PSMC3 – 26S proteasome regulatory subunit 6A, Macaca mulatta

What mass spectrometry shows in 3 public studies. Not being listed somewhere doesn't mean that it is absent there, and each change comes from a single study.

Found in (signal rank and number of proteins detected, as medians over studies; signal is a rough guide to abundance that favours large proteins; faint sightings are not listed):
  seminal plasma	#450 of 1600 (1 study)
  supramarginal gyrus	#1200 of 6200 (1 study)
  duodenum	#1300 of 5900 (1 study)
  entorhinal cortex	#870 of 1300 (1 study)